**Rattus norvegicus Lysmd1 (LysM and putative peptidoglycan-binding domain-containing protein 1)**

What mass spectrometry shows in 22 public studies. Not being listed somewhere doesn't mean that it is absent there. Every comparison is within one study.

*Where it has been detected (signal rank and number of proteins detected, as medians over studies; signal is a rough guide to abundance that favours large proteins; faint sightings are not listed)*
* visual cortex [no. 810 of 1900 (1 study)]
* lateral septum [no. 1200 of 3800 (1 study)]
* cerebellum molecular layer [no. 2000 of 5100 (1 study)]
* cerebellar white matter [no. 2100 of 4900 (1 study)]
* neurointermediate lobe of pituitary [no. 2600 of 7400 (2 studies, 2500 to 2800)]
* spinal cord [no. 2500 of 6200 (3 studies, 2000 to 3100)]
* nucleus accumbens [no. 2700 of 5900 (2 studies, 1800 to 3700)]
* hippocampus [no. 2800 of 5600 (5 studies, 1700 to 3400)]
* frontal cortex [no. 2800 of 5800 (2 studies, 2600 to 2900)]
* medial amygdala [no. 2500 of 4500 (1 study)]
* brain [no. 3200 of 5500 (2 studies, 1900 to 4500)]
* heart [no. 4600 of 6700 (1 study)]
* INS-1E cells [no. 6500 of 10000 (1 study)]

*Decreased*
* Tbx18 transduction vs GFP transduction, in neonatal rat ventricular myocytes in culture: 1.3-fold (n=5)

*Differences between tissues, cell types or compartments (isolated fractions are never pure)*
* cytoplasm vs total lysate, in Rattus norvegicus INS-1E cells: 1.6-fold higher (n=3)